== Proteasome subunit alpha type (PSMA3) in Chlorocebus sabaeus ==

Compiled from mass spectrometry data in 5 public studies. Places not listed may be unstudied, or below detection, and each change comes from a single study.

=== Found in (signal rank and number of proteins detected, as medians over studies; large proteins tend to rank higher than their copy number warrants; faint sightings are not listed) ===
• COS-7 cells  rank 930 of 7900 (1 study)
• Vero E6 cells (Chlorocebus sabaeus with Severe acute respiratory syndrome coronavirus 2)  rank 830 of 4300 (4 studies, 450 to 1400)
• Vero E6 cells  rank 1100 of 5100 (2 studies, 620 to 1600)